H2BC12 (Histone H2B type 1-K) in Bos taurus [Q2M2T1]

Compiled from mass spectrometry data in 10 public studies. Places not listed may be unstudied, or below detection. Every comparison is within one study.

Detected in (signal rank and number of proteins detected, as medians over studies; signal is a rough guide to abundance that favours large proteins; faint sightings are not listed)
granulosa cells; no. 150 of 4100 (1 study)
cerebral cortex; no. 140 of 1200 (1 study)
arcuate nucleus; no. 440 of 4300 (1 study)
8-12 cell embryo; no. 300 of 1600 (1 study)
embryo; no. 460 of 1700 (1 study)
sperm; no. 480 of 1700 (1 study)
vitreous humor; no. 770 of 1200 (1 study)
blastocyst; no. 1200 of 2000 (1 study)

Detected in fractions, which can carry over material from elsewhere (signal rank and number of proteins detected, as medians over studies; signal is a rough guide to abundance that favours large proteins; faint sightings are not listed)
endometrium, decellularized extracellular matrix; no. 4 of 1900 (1 study)
ovarian medulla, decellularized extracellular matrix; no. 8 of 2200 (1 study)
ovarian cortex, decellularized extracellular matrix; no. 8 of 1900 (1 study)
oviduct, decellularized extracellular matrix; no. 15 of 2500 (1 study)
bone, guanidine HCl extract; no. 62 of 620 (1 study)
bone, hydroxylamine extract of residue; no. 47 of 290 (1 study)
vitreous humor, extracellular vesicles; no. 120 of 970 (1 study)
bone, hydroxylamine extract; no. 120 of 410 (1 study)

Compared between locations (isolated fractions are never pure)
soluble fraction of lens cortex fiber cells from bovine lenses | outer cortex region 1 vs outer cortex region 2 | 2.4x higher (n=4)